== HMA1 – tRNA threonylcarbamoyladenosine dehydratase, Candida albicans [A0A1D8PG18] ==

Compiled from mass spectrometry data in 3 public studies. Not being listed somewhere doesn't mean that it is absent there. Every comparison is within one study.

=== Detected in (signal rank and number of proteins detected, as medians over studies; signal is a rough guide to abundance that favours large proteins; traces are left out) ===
* cultured cells	no. 230 of 4300 (1 study)
* bone marrow-derived macrophages (Mus musculus with Candida albicans)	no. 2800 of 9300 (1 study)

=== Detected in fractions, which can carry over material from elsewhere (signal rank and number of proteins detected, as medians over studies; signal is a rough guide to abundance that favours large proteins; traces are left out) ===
* cultured cells, mitochondria	no. 360 of 2000 (1 study)